# rpsJ 30S ribosomal protein S10, Aggregatibacter aphrophilus [A0A0K1N204]

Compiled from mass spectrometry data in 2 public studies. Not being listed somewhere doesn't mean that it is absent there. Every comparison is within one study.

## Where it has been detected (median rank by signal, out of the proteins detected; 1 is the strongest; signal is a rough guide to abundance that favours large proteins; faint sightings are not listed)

- cultured cells: #46 of 1600 (1 study)
- HGEK-16 gingival keratinocytes (Homo sapiens with Aggregatibacter aphrophilus): #2000 of 3300 (1 study)
- HGEK-16 gingival keratinocytes (Homo sapiens with Aggregatibacter aphrophilus with Aggregatibacter actinomycetemcomitans): #2300 of 3300 (1 study)

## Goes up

- HK83 Δhcp vs wild-type HK83, both with A. actinomycetemcomitans JP2 — immortalized human gingival keratinocyte HGEK-16 cells — 3.3x (n=6)
- HK83 Δtle5 Δglh vs wild-type HK83, both with A. actinomycetemcomitans JP2 — immortalized human gingival keratinocyte HGEK-16 cells — 5x (n=6)